# Rab9b (Ras-related protein Rab-9B), Mesocricetus auratus

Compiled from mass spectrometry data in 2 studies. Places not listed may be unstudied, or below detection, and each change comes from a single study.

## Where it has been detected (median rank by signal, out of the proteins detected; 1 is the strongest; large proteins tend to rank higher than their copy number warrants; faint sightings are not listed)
inferior colliculus; rank 1300 of 5000 (1 study)
BHK-21 cells; rank 3900 of 7000 (1 study)

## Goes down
4 °C cold exposure vs 37 °C — hamster BHK-21 fibroblast cells — 1.3-fold (n=4)